Escherichia coli nudJ (Phosphatase NudJ)

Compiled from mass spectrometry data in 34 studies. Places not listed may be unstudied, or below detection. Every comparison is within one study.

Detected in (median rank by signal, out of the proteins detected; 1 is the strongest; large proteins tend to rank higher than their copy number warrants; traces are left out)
* cultured cells (Escherichia coli with Escherichia phage hildybeyeler)	rank 1100 of 2400 (1 study)
* cultured cells (Escherichia coli with Piromyces finnis)	rank 970 of 1600 (1 study)
* cultured cells	rank 1200 of 2100 (29 studies, middle half 1000 to 1300)
* biofilm	rank 1400 of 2400 (1 study)
* cultured cells (Escherichia coli with Escherichia virus T7)	rank 1600 of 2700 (1 study)

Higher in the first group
* early stationary phase vs exponential phase, in Escherichia coli K-12 DH5α cells grown in M9LB medium: 2.1-fold (n=3)
* nitroxoline-resistant mutant M10 vs wild type, in Escherichia coli ATCC 25922 grown to early stationary phase in Mueller-Hinton broth: 1.7-fold (n=4)
* corramycin (0.125x MIC) vs DMSO, in Escherichia coli ATCC 25922 cells grown in LB to early stationary phase: 1.5-fold (n=4)

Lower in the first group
* sdsR deletion vs wild type, in Escherichia coli K-12 MG1655 cells grown in Gutnick minimal medium and nitrogen-starved for 24 h: 1.4-fold (n=3)
* hfq deletion vs wild type, in Escherichia coli K-12 MG1655 cells grown in Gutnick minimal medium and nitrogen-starved for 24 h: 1.4-fold (n=3)